## LPE O-20:2

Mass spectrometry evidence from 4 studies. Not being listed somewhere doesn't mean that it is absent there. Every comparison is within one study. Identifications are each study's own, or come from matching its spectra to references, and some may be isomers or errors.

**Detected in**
feces (Mus musculus) [1 study]
small intestine (Mus musculus) [1 study]
cerebral cortex (Mus musculus) [1 study]
liver (Mus musculus) [1 study]
heart (Mus musculus) [1 study]
optic tectum (Xenopus laevis) [1 study]

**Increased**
cerebral cortex of male C57BL/6J mice | aged (112 weeks) vs young (8 weeks) | 4.6-fold (n=5)
liver of male C57BL/6J mice | aged (112 weeks) vs young (8 weeks) | 1.6-fold (n=5)